**Dok1 – Docking protein 1 in Mus musculus**

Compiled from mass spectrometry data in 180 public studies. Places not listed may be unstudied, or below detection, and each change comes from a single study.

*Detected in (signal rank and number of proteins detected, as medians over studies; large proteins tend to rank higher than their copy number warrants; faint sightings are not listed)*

  mast cells | no. 1200 of 6600 (1 study)
  tenocytes | no. 1500 of 6200 (1 study)
  ML-1 cells | no. 1600 of 7000 (1 study)
  bone marrow-derived macrophages | no. 2000 of 6200 (8 studies, middle half 1700 to 2300)
  glomeruli | no. 2500 of 9700 (1 study)
  reticulocytes | no. 1100 of 2000 (1 study)
  microglia | no. 2200 of 6300 (7 studies, 1300 to 2700)
  Hoxb8-derived macrophages | no. 2000 of 5100 (2 studies, 1800 to 2200)
  cancer-associated fibroblasts | no. 2100 of 5500 (1 study)
  ovary | no. 2500 of 7900 (1 study)
  osteoclasts | no. 1700 of 3400 (1 study)
  liver sinusoidal endothelial cells | no. 2400 of 6500 (1 study)
  cortical thymic epithelial cells | no. 1600 of 2900 (1 study)
  peritoneal macrophages | no. 2400 of 6800 (1 study)
  E0771 cells | no. 2300 of 6000 (1 study)
  pericytes | no. 2100 of 5000 (1 study)
  lung fibroblasts | no. 2600 of 7100 (1 study)
  preCFU-E bone marrow progenitors | no. 2100 of 4400 (1 study)
  activated B cells | no. 2800 of 7800 (2 studies, 2400 to 3100)
  aorta | no. 2200 of 4600 (2 studies, 1700 to 2700)
  skin fibroblasts | no. 2400 of 5400 (1 study)
  B cells | no. 2700 of 6800 (2 studies, 2600 to 2700)
  peritoneal exudate cells | no. 2200 of 4700 (1 study)
  femur | no. 2600 of 6200 (1 study)
  embryonic fibroblasts | no. 2700 of 6600 (16 studies, middle half 2400 to 3000)
  spleen | no. 2900 of 7500 (9 studies, middle half 2600 to 3500)
  muscle stem cells | no. 2800 of 6900 (1 study)
  liver endothelial cells | no. 2100 of 4100 (1 study)
  bone marrow-derived dendritic cells | no. 1900 of 3200 (1 study)
  podocytes | no. 2900 of 7400 (1 study)
  MPC3 cells | no. 1700 of 2500 (1 study)
  Ba/F3 cells | no. 2500 of 5300 (2 studies, 1800 to 3200)
  cultured microglia | no. 2900 of 7000 (1 study)
  splenic red pulp macrophages | no. 2800 of 6400 (1 study)
  immortalized bone marrow-derived macrophages | no. 2000 of 3500 (3 studies, 2000 to 2900)
  preMegE bone marrow progenitors | no. 2300 of 4200 (1 study)
  blastocyst | no. 2500 of 5200 (2 studies, 2400 to 2600)
  LLC cells | no. 2600 of 5500 (1 study)
  BMA3.1A7 cells | no. 2700 of 5500 (1 study)
  spinal cord macrophages | no. 3300 of 8400 (1 study)
  thoracic aorta | no. 3200 of 7900 (1 study)
  fibroblasts | no. 3300 of 7900 (1 study)
  spleen B cells | no. 2900 of 5900 (2 studies, 2700 to 3200)
  macrophages | no. 2800 of 5500 (2 studies, 2300 to 3300)
  nucleus pulposus | no. 2500 of 4300 (1 study)
  J774A.1 cells | no. 2900 of 5900 (1 study)
  fetal liver HSPCs | no. 2300 of 3800 (1 study)
  RAW264.7 cells | no. 2600 of 4500 (2 studies, 1800 to 3300)
  C2C12 cells | no. 3000 of 6100 (2 studies, 2600 to 3400)
  pelvis | no. 3000 of 6100 (1 study)
  preosteoclasts | no. 2900 of 5600 (1 study)
  naive CD4+ T cells | no. 2600 of 4500 (1 study)
  B16-F10 cells | no. 3400 of 7400 (1 study)
  bone marrow | no. 3500 of 7600 (2 studies, 3200 to 3800)
  forearm bone | no. 3200 of 6400 (1 study)
  CD8+ T cells | no. 3300 of 6800 (10 studies, middle half 2800 to 3700)
  lineage-negative bone marrow cells | no. 2600 of 4000 (1 study)
  C2C12 myotubes | no. 3000 of 5400 (2 studies, 2100 to 4000)
  intestinal crypts | no. 2600 of 4100 (1 study)
  gonadal white adipocytes | no. 3600 of 7600 (1 study)
  marginal zone B cells | no. 2900 of 4900 (1 study)
  iKras PDAC cells | no. 3000 of 5100 (1 study)
  splenic marginal zone B cells | no. 2900 of 4900 (1 study)
  cytotoxic T cells | no. 3400 of 6700 (4 studies, 3300 to 3900)
  CLU177 cells | no. 2700 of 4100 (1 study)
  NIH-3T3 cells | no. 3500 of 6800 (3 studies, 2600 to 3500)
  peritoneal mast cells | no. 3000 of 4700 (1 study)
  lymph node T cells | no. 3700 of 7000 (1 study)
  liver | no. 3600 of 6500 (3 studies, 3400 to 3900)
  Neuro-2a cells | no. 3800 of 7200 (2 studies, 3500 to 4000)
  T cells | no. 3800 of 7400 (1 study)
  CD4+ T cells | no. 3700 of 7100 (5 studies, 2600 to 4600)
  glomerulus | no. 3500 of 6200 (2 studies, 3400 to 3600)
  thymus | no. 4000 of 7900 (2 studies, 3500 to 4500)
  small cell lung cancer cells | no. 3400 of 5700 (1 study)
  IMG microglial cells | no. 4000 of 7700 (2 studies, 3700 to 4300)
  MH22a cells | no. 3600 of 6300 (1 study)
  activated CD4+ T cells | no. 3200 of 4800 (1 study)
  Th2 cells | no. 3900 of 7200 (2 studies)
  MutuDC cells | no. 3700 of 6400 (1 study)
  lung | no. 3900 of 7000 (9 studies, middle half 3300 to 4500)
  γδT17 cells | no. 3700 of 6100 (1 study)
  blood myeloid cells | no. 3700 of 6000 (1 study)
  hematopoietic progenitor cells | no. 3900 of 6600 (1 study)
  Hoxb8 progenitor cells | no. 3300 of 4800 (1 study)
  bone marrow inflammatory monocytes | no. 4000 of 6700 (1 study)
  BV-2 cells | no. 3800 of 6200 (3 studies, 3700 to 4200)
  AML cells | no. 3700 of 5600 (1 study)
  sciatic nerve | no. 4200 of 7100 (2 studies, 4000 to 4400)
  blood progenitor cells | no. 4500 of 8300 (1 study)
  bEnd.3 cells | no. 3700 of 5600 (1 study)
  lung tumor | no. 3700 of 5500 (1 study)
  B16 cells | no. 3800 of 5600 (1 study)
  primary myoblasts | no. 4000 of 6000 (1 study)
  visceral adipose tissue | no. 5100 of 8700 (1 study)
  embryonic stem cells | no. 4700 of 7200 (3 studies, 2400 to 5500)
  pancreatic cancer cells | no. 4700 of 7100 (1 study)
  kidney glomerulus | no. 5200 of 8800 (1 study)
  stomach | no. 5100 of 8000 (2 studies, 4900 to 5300)
  subcutaneous adipose tissue | no. 5500 of 8700 (1 study)
  colon | no. 6200 of 9400 (2 studies, 5400 to 7000)

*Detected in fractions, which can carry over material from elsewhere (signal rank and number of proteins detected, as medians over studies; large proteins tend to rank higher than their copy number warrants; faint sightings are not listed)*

  bone marrow, cytoplasm | no. 1900 of 7300 (1 study)
  brain microvessels, microvascular fragments | no. 2400 of 9100 (1 study)

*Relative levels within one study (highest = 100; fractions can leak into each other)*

  blastocyst 100
  microglia 100, cultured microglia 53, BV-2 cells 33

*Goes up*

  interscapular brown adipose tissue of mice; high-fat diet vs normal chow diet: 1.8-fold (n=4)
  in vitro activated cytotoxic T lymphocytes from mouse, maintained in IL-2; Usp30 knockout vs wild type, IL-2 maintained: 1.5-fold (n=4)
  in vitro activated cytotoxic T lymphocytes from mouse, maintained in IL-2; Usp30 knockout vs wild type, both restimulated with anti-CD3 for 4.5 h: 1.6-fold (n=4)
  in vitro activated cytotoxic T lymphocytes from mouse, maintained in IL-2; Usp30 knockout vs wild type, both restimulated with anti-CD3 for 4.5 h plus cycloheximide: 1.6-fold (n=4)
  immortalized mouse embryonic fibroblasts; Clpp knockout vs control, both with non-targeting siRNA: quantified only in CLPP KO (n=3)
  immortalized mouse embryonic fibroblasts; Lonp1 siRNA knockdown (48 h) vs non-targeting siRNA: quantified only in LONP1 KD (n=3)
  immortalized mouse embryonic fibroblasts; Clpp knockout plus Lonp1 knockdown vs control: quantified only in CLPP KO + LONP1 KD (n=3)
  mouse EPP2 pancreatic cancer cells with doxycycline-induced Cas9; 50 nM rapamycin (40 h) vs DMSO in Ctu1 knockout cells: 1.6-fold (n=5)
  mouse kidney medullary (KM) cells; ethanol vs untreated, in wild-type cells: quantified only in WT EtOH (n=3)
  liver of mice; CDAHFD vs regular chow: 1.5-fold (n=6)
  liver of male C57BL/6 mice; CCl4 vs olive oil control: 1.5-fold (n=3)
  distant normal liver tissue of mice with hepatocellular carcinoma; HCC recurrence vs no recurrence: 2.3-fold (n=7)
  right ventricle of mice; Pkp2 conditional knockout vs control: 1.4-fold (n=5)

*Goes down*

  secreted proteins in concentrated culture supernatant of mouse 9091 pancreatic cancer cells; trametinib plus nintedanib (3 days) vs untreated: 1.7-fold (n=3)
  mouse embryonic fibroblasts and early iPSC colonies during reprogramming with Yamanaka factors; CYLD-deficient vs wild-type, day 4 of reprogramming: 2.7-fold (n=3)
  mouse embryonic stem cells (E14TG2a) differentiated towards epiblast-like cells; 72 h of epiblast-like cell induction vs untreated: 3.7-fold (n=4)
  allograft tumors of mouse melanoma cells grown in C57BL/6 mice; Ndufs4 knockout vs non-targeting control: 1.4-fold (n=4)
  CD11b-positive microglia isolated from cerebrum of mice; APP NL-G-F knock-in vs wild type, 12 months old: 1.8-fold (n=3)
  primary myoblasts isolated from mouse gastrocnemius muscle and expanded in culture; ERK inhibitor (24 h) vs DMSO: quantified only in DMSO control (n=3)
  sorted male germ cells from mouse testis; zygotene vs leptotene spermatocytes: quantified only in Leptotene (n=3)

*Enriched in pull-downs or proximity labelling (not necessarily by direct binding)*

  streptavidin pull-downs of biotinylated proteins from cortex of adult mice with astrocyte-specific AAV expression; astrocyte TurboID pull-down vs tdTomato control pull-down, both LPS-injected: quantified only in TurboID LPS (n=3)
  anti-FLAG pull-downs from mouse C2C12 myotubes expressing FLAG-C18ORF25 vs anti-FLAG pull-downs from mouse C2C12 myotubes expressing FLAG-GFP; FLAG-C18ORF25 pull-down vs FLAG-GFP alone, basal state: 2.2-fold (n=4)
  streptavidin pull-downs of BirA*-fusion proximity labeling in mouse embryonic fibroblasts (MEFs); BirA*-Roquin-1 pull-down vs BirA* alone: 3.1-fold (n=4)
  biotinylated proteins captured from hippocampal CA1 pyramidal neurons of mice; PSD95 intrabody-TurboID vs control TurboID: quantified only in PSD95-TurboID (n=4)
  biotinylated proteins captured from hippocampal CA1 pyramidal neurons of mice; Homer1 intrabody-TurboID vs control TurboID: quantified only in Homer1-TurboID (n=4)
  streptavidin pull-downs of biotinylated proteins from mouse im-PSC-C2 pancreatic fibroblasts; BirA*-GIT1 proximity labelling vs BirA* alone: quantified only in GIT1 bait (n=3)
  streptavidin pull-downs of biotinylated proteins from mouse im-PSC-C2 pancreatic fibroblasts; BirA*-LPP proximity labelling vs BirA* alone: quantified only in LPP bait (n=3)

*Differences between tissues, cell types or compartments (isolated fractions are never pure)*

  Mus musculus; pDC vs cDC1: 1.7-fold lower (n=4)
  Mus musculus; pDC vs cDC2: 1.6-fold lower (n=4)

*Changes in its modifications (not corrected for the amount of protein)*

  S269 phosphorylation (P97465): ULK1/ULK2 double knockout mouse embryonic fibroblasts; HBSS starvation (1 h) vs fed DMEM, in ULK1-re-expressing cells: 1.9-fold lower (n=5)
  S290 phosphorylation (P97465): quiescent primary lung fibroblasts from mice, grown to confluence in culture; 32 °C vs 37 °C, both in 350 mOsm/l medium: 1.5-fold lower (n=2)
  S415 phosphorylation (P97465): mouse Ba/F3 pro-B cells expressing JAK2; JAK2 V617F vs wild-type JAK2, both untreated: 3-fold higher (n=4)
  Y314 phosphotyrosine (P97465): mouse NMuMG mammary epithelial cells stably expressing the indicated construct; Fgfr2 lacking exon 18 vs full-length Fgfr2: 1.6-fold lower (n=3)
  Y361 phosphotyrosine (P97465): mouse NMuMG mammary epithelial cells stably expressing the indicated construct; Fgfr2 lacking exon 18 vs full-length Fgfr2: 4.6-fold lower (n=3)